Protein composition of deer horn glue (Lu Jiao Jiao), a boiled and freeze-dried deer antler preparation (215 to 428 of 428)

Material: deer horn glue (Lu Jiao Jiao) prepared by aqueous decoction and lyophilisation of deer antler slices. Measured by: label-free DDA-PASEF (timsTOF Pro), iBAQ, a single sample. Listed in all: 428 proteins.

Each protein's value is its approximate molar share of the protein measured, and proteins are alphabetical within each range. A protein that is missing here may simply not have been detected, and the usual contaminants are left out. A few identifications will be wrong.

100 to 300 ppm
  Celaphus_00001124 (Nucleoside diphosphate kinase) from Cervus
  Celaphus_00002210 (Ragulator complex protein LAMTOR5) from Cervus
  Celaphus_00002320 (Large ribosomal subunit protein uL18) from Cervus
  Celaphus_00002851 (K Homology domain-containing protein) from Cervus
  Celaphus_00003265 (C3) from Cervus
  Celaphus_00003556 (Cold-inducible RNA-binding protein) from Cervus
  Celaphus_00003853 (F5/8 type C domain-containing protein) from Muntiacus reevesi
  Celaphus_00006579 (Acidic leucine-rich nuclear phosphoprotein 32 family member) from Muntiacus reevesi
  Celaphus_00006756 (HN1L) from Cervus
  Celaphus_00007340 (FSCN1) from Muntiacus reevesi
  Celaphus_00010590 (MAP4) from Cervus
  Celaphus_00011315 (NAP1L1) from Muntiacus reevesi
  Celaphus_00011668 (Dynactin subunit 2) from Cervus
  Celaphus_00012233 (Uncharacterized protein) from Cervus
  Celaphus_00012585 (Cystatin kininogen-type domain-containing protein) from Cervus
  Celaphus_00014436 (Complement factor B) from Cervus
  Celaphus_00015198 (MFGE8) from Cervus
  Celaphus_00015517 (SERPINA3-6) from Cervus
  Celaphus_00015550 (DYNC1H1) from Cervus
  Celaphus_00016339 (FABP9) from Cervus
  Celaphus_00016402 (Polyadenylate-binding protein) from Cervus
  Celaphus_00018529 (Prefoldin subunit 6) from Cervus
  FD755_000789 (Small ribosomal subunit protein RACK1) from Muntiacus reevesi
  FD755_000901 (Fibrillar collagen NC1 domain-containing protein) from Muntiacus reevesi
  FD755_001568 (Tr-type G domain-containing protein) from Muntiacus reevesi
  FD755_001702 (Protein S100) from Muntiacus reevesi
  FD755_002206 (RRM domain-containing protein) from Muntiacus reevesi
  FD755_002841 (LRRCT domain-containing protein) from Muntiacus reevesi
  FD755_003099 (Endoplasmin) from Muntiacus reevesi
  FD755_003657 (Charged multivesicular body protein 4b) from Muntiacus reevesi
  FD755_003698 (C-type lectin domain-containing protein) from Muntiacus reevesi
  FD755_003918 (Programmed cell death protein 5) from Muntiacus reevesi
  FD755_004276 (Malate dehydrogenase) from Muntiacus reevesi
  FD755_004906 (14-3-3 protein beta/alpha) from Muntiacus reevesi
  FD755_005174 (Actin-related protein 2/3 complex subunit 3) from Muntiacus reevesi
  FD755_005685 (Alpha-actinin-4) from Cervus
  FD755_006327 (Procollagen C-endopeptidase enhancer 1) from Muntiacus reevesi
  FD755_006504 (DUF3456 domain-containing protein) from Muntiacus reevesi
  FD755_006695 (Ribosome receptor lysine/proline rich domain-containing protein) from Muntiacus reevesi
  FD755_007856 (Fibrillar collagen NC1 domain-containing protein) from Muntiacus reevesi
  FD755_007985 (40S ribosomal protein S12) from Muntiacus reevesi
  FD755_008205 (EMI domain-containing protein) from Muntiacus reevesi
  FD755_008262 (Protein-L-isoaspartate O-methyltransferase) from Muntiacus reevesi
  FD755_008493 (peptidylprolyl isomerase) from Muntiacus reevesi
  FD755_008503 (Ezrin) from Muntiacus reevesi
  FD755_008623 (Basement membrane-specific heparan sulfate proteoglycan core protein) from Muntiacus reevesi
  FD755_008652 (RRM domain-containing protein) from Muntiacus reevesi
  FD755_009502 (ADP-ribosylation factor) from Muntiacus reevesi
  FD755_011694 (SAP domain-containing protein) from Muntiacus reevesi
  FD755_012689 (Protein disulfide-isomerase) from Muntiacus reevesi
  FD755_013388 (Galectin) from Muntiacus reevesi
  FD755_014861 (UBQL1 protein) from Muntiacus reevesi
  FD755_016136 (Calponin-homology (CH) domain-containing protein) from Muntiacus reevesi
  FD755_016205 (Mitochondrial import inner membrane translocase subunit) from Muntiacus reevesi
  FD755_016309 (40S ribosomal protein S4) from Muntiacus reevesi
  FD755_017198 (Platelet-activating factor acetylhydrolase IB subunit alpha2) from Muntiacus reevesi
  FD755_017204 (Transgelin) from Muntiacus reevesi
  FD755_017659 (Prothrombin) from Muntiacus reevesi
  FD755_018052 (60S acidic ribosomal protein P0) from Muntiacus reevesi
  FD755_018167 (Fibrinogen alpha chain) from Muntiacus reevesi
  FD755_019007 (Serpin domain-containing protein) from Muntiacus reevesi
  FD755_019894 (Transitional endoplasmic reticulum ATPase) from Cervus
  FD755_021336 (Myosin motor domain-containing protein) from Muntiacus reevesi
  FD755_022169 (Tubulin beta chain) from Muntiacus reevesi
  RPSA (Small ribosomal subunit protein uS2) from Muntiacus reevesi

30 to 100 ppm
  Celaphus_00000823 (14-3-3 protein epsilon) from Muntiacus reevesi
  Celaphus_00000824 (Adapter molecule crk) from Cervus
  Celaphus_00001862 (CD5L) from Cervus
  Celaphus_00002538 (Glutathione peroxidase) from Cervus
  Celaphus_00002698 (Adenylyl cyclase-associated protein) from Cervus
  Celaphus_00003535 (Polypyrimidine tract-binding protein 1) from Cervus
  Celaphus_00003774 (Copper transport protein ATOX1) from Cervus
  Celaphus_00005444 (Annexin) from Cervus
  Celaphus_00007074 (Fructose-bisphosphate aldolase) from Cervus
  Celaphus_00007827 (NSFL1 cofactor p47) from Cervus
  Celaphus_00012935 (TF) from Cervus
  Celaphus_00013069 (Pentraxin-related protein PTX3) from Cervus
  Celaphus_00013113 (Cathepsin D) from Cervus
  Celaphus_00013313 (Splicing factor 1) from Cervus
  Celaphus_00014744 (Ig-like domain-containing protein) from Cervus
  Celaphus_00015339 (CSPG4) from Cervus
  Celaphus_00015516 (SERPINA3-8) from Cervus
  Celaphus_00016874 (40S ribosomal protein S7) from Cervus
  Celaphus_00017639 (Cadherin-2) from Cervus
  Celaphus_00019579 (Coiled-coil domain-containing protein 80) from Cervus
  FD755_000095 (Thymopoietin) from Muntiacus reevesi
  FD755_000130 (VWFA domain-containing protein) from Muntiacus reevesi
  FD755_000182 (Ras GTPase-activating protein-binding protein 1) from Muntiacus reevesi
  FD755_000398 (Guanine nucleotide-binding protein G(T) subunit alpha-2) from Muntiacus reevesi
  FD755_000779 (NADH dehydrogenase [ubiquinone] flavoprotein 2, mitochondrial) from Muntiacus reevesi
  FD755_001704 (S100/CaBP-9k-type calcium binding subdomain domain-containing protein) from Muntiacus reevesi
  FD755_001747 (Astrocytic phosphoprotein PEA-15) from Muntiacus reevesi
  FD755_002108 (RRM domain-containing protein) from Muntiacus reevesi
  FD755_002247 (Olfactomedin-like domain-containing protein) from Muntiacus reevesi
  FD755_002461 (Hyaluronan/mRNA-binding protein domain-containing protein) from Muntiacus reevesi
  FD755_003214 (RRM domain-containing protein) from Muntiacus reevesi
  FD755_003323 (PG-M) from Muntiacus reevesi
  FD755_004148 (Prolyl 4-hydroxylase subunit alpha-1) from Muntiacus reevesi
  FD755_004716 (NAD(P)-binding domain-containing protein) from Muntiacus reevesi
  FD755_005213 (Vinculin) from Cervus
  FD755_005837 (RRM domain-containing protein) from Muntiacus reevesi
  FD755_006134 (C-type lectin domain-containing protein) from Muntiacus reevesi
  FD755_006609 (PDZ domain-containing protein) from Muntiacus reevesi
  FD755_006616 (Retinol-binding protein) from Muntiacus reevesi
  FD755_006714 (Myosin regulatory light polypeptide 9) from Muntiacus reevesi
  FD755_006980 (Large ribosomal subunit protein uL11) from Muntiacus reevesi
  FD755_007399 (Heme-binding protein 2) from Muntiacus reevesi
  FD755_008290 (Secreted frizzled-related protein 3) from Muntiacus reevesi
  FD755_008927 (Ferritin) from Muntiacus reevesi
  FD755_009308 (H15 domain-containing protein) from Muntiacus reevesi
  FD755_009309 (Ras-related protein Rab-7a) from Cervus
  FD755_009419 (Microtubule-associated protein) from Muntiacus reevesi
  FD755_009550 (Inter-alpha-trypsin inhibitor heavy chain H1) from Muntiacus reevesi
  FD755_009775 (NAC-A/B domain-containing protein) from Cervus
  FD755_010524 (IF rod domain-containing protein) from Muntiacus reevesi
  FD755_010577 (Tubulin beta chain) from Muntiacus reevesi
  FD755_010867 (PDZ domain-containing protein) from Muntiacus reevesi
  FD755_010919 (SH3 domain-containing protein) from Muntiacus reevesi
  FD755_010941 (Large ribosomal subunit protein uL2) from Muntiacus reevesi
  FD755_010956 (small monomeric GTPase) from Muntiacus reevesi
  FD755_011026 (Isoaspartyl peptidase/L-asparaginase) from Muntiacus reevesi
  FD755_011194 (Laminin subunit gamma-1) from Muntiacus reevesi
  FD755_011325 (Stress-induced-phosphoprotein 1) from Cervus
  FD755_011625 (EF-hand domain-containing protein) from Muntiacus reevesi
  FD755_012315 (F5/8 type C domain-containing protein) from Cervus
  FD755_013311 (Protein GOLM2) from Muntiacus reevesi
  FD755_013549 (Synaptosomal-associated protein) from Muntiacus reevesi
  FD755_013797 (L-lactate dehydrogenase) from Muntiacus reevesi
  FD755_014056 (Laminin G domain-containing protein) from Muntiacus reevesi
  FD755_015124 (UV excision repair protein RAD23) from Muntiacus reevesi
  FD755_016801 (Plectin) from Muntiacus reevesi
  FD755_016878 (VWFA domain-containing protein) from Cervus
  FD755_016930 (Collagen type XIV alpha 1 chain) from Muntiacus reevesi
  FD755_017989 (26S proteasome non-ATPase regulatory subunit 9) from Muntiacus reevesi
  FD755_018819 (Complement component C9) from Muntiacus reevesi
  FD755_019171 (Laminin G domain-containing protein) from Muntiacus reevesi
  FD755_019227 (Cellular retinoic acid-binding protein 1) from Muntiacus reevesi
  FD755_019281 (Small ribosomal subunit protein eS17) from Muntiacus reevesi
  FD755_019864 (High mobility group protein B2) from Muntiacus reevesi
  FD755_020431 (Serpin domain-containing protein) from Muntiacus reevesi
  FD755_020449 (Eukaryotic initiation factor 4A-I) from Muntiacus reevesi
  FD755_020697 (Polymerase I and transcript release factor) from Muntiacus reevesi
  FD755_021042 (LIM and SH3 domain protein 1) from Cervus
  FD755_021173 (Mitochondrial dicarboxylate carrier) from Muntiacus reevesi
  FD755_021482 (CD109 antigen) from Muntiacus reevesi
  FD755_021580 (Laminin subunit alpha 4) from Muntiacus reevesi
  FD755_022653 (Heat shock protein HSP 90-beta) from Muntiacus reevesi
  FD755_022848 (RRM domain-containing protein) from Muntiacus reevesi
  FD755_022968 (Alpha-2-macroglobulin RAP C-terminal domain-containing protein) from Muntiacus reevesi
  FD755_023288 (Destrin) from Muntiacus reevesi
  FD755_023827 (RRM domain-containing protein) from Muntiacus reevesi
  FD755_024597 (40S ribosomal protein S16) from Muntiacus reevesi
  FD755_025062 (Ubiquilin-2) from Muntiacus reevesi
  FD755_025246 (SCP2 domain-containing protein) from Muntiacus reevesi
  G4228_019888 (60 kDa heat shock protein, mitochondrial) from Cervus
  RPS3A (Small ribosomal subunit protein eS1) from Cervus
  TMP1 (Tropomyosin 1 alpha) from Cervus

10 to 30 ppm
  Celaphus_00001111 (COP9 signalosome complex subunit 3) from Cervus
  Celaphus_00001232 (Granulins domain-containing protein) from Muntiacus reevesi
  Celaphus_00001234 (Anion exchange protein) from Cervus
  Celaphus_00003765 (Annexin) from Cervus
  Celaphus_00005440 (PCBP1) from Muntiacus reevesi
  Celaphus_00005788 (Lysyl oxidase homolog) from Cervus
  Celaphus_00007451 (ITIH2) from Muntiacus reevesi
  Celaphus_00009399 (Tankyrase 1-binding protein C-terminal domain-containing protein) from Cervus
  Celaphus_00010230 (ALIX V-shaped domain-containing protein) from Muntiacus reevesi
  Celaphus_00010446 (transketolase) from Cervus
  Celaphus_00010966 (phosphogluconate dehydrogenase (NADP(+)-dependent, decarboxylating)) from Cervus
  Celaphus_00011454 (KRT6A) from Cervus
  Celaphus_00013388 (Elongation factor 1-gamma) from Cervus
  Celaphus_00015232 (Ras GTPase-activating-like protein IQGAP1) from Cervus
  Celaphus_00018963 (RRM domain-containing protein) from Cervus
  Celaphus_00018991 (FERM adjacent domain-containing protein) from Cervus
  FD755_000678 (Stress-70 protein, mitochondrial) from Muntiacus reevesi
  FD755_000758 (Inhibitor of nuclear factor kappa-B kinase-interacting protein) from Muntiacus reevesi
  FD755_001786 (UBA domain-containing protein) from Muntiacus reevesi
  FD755_002441 (Amidohydrolase-related domain-containing protein) from Muntiacus reevesi
  FD755_002648 (K Homology domain-containing protein) from Muntiacus reevesi
  FD755_003187 (T-complex protein 1 subunit gamma) from Muntiacus reevesi
  FD755_003191 (IF rod domain-containing protein) from Muntiacus reevesi
  FD755_006487 (26S proteasome regulatory subunit 6B) from Muntiacus reevesi
  FD755_007091 (SH3 domain-containing protein) from Muntiacus reevesi
  FD755_008595 (Thrombospondin-2) from Muntiacus reevesi
  FD755_008631 (Golgin subfamily A conserved domain-containing protein) from Muntiacus reevesi
  FD755_009785 (FYVE-type domain-containing protein) from Muntiacus reevesi
  FD755_009854 (Dolichyl-diphosphooligosaccharide--protein glycosyltransferase subunit 1) from Muntiacus reevesi
  FD755_009891 (Inter-alpha-trypsin inhibitor heavy chain H4) from Muntiacus reevesi
  FD755_009934 (Mesencephalic astrocyte-derived neurotrophic factor) from Muntiacus reevesi
  FD755_012090 (Uncharacterized protein) from Muntiacus reevesi
  FD755_013216 (Alpha-actinin-1) from Cervus
  FD755_013530 (Nidogen-2) from Muntiacus reevesi
  FD755_014014 (Myosin light chain kinase, smooth muscle) from Cervus
  FD755_014491 (Coatomer subunit beta) from Muntiacus reevesi
  FD755_015202 (Ras-related protein Rab-14) from Muntiacus reevesi
  FD755_017222 (Collagenase 3) from Muntiacus reevesi
  FD755_017476 (Radixin) from Muntiacus reevesi
  FD755_019412 (Isocitrate dehydrogenase) from Muntiacus reevesi
  FD755_019729 (FERM domain-containing protein) from Muntiacus reevesi
  FD755_019931 (Protein NOXP20) from Muntiacus reevesi
  FD755_020188 (VWFA domain-containing protein) from Muntiacus reevesi
  FD755_020198 (UDP-glucose 6-dehydrogenase) from Muntiacus reevesi
  FD755_022728 (Alpha-2-macroglobulin bait region domain-containing protein) from Muntiacus reevesi
  FD755_022747 (Alpha-fetoprotein) from Muntiacus reevesi

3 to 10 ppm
  Celaphus_00010815 (proline--tRNA ligase) from Cervus
  Celaphus_00019150 (Fibronectin type-III domain-containing protein) from Cervus
  FD755_003065 (Alpha-2-macroglobulin) from Muntiacus reevesi
  FD755_004404 (PAPSS2) from Cervus
  FD755_014580 (Golgin subfamily B member 1) from Muntiacus reevesi
  FD755_018591 (Microtubule-associated protein 1B) from Cervus
  FD755_019009 (Tight junction protein ZO-1) from Muntiacus reevesi
  FD755_019308 (Heat shock protein HSP 90-alpha) from Muntiacus reevesi
  FD755_022855 (General vesicular transport factor p115) from Muntiacus reevesi

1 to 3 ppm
  FD755_013585 (Spectrin beta chain) from Cervus
  FD755_017468 (Nuclear mitotic apparatus protein 1 N-terminal hook domain-containing protein) from Muntiacus reevesi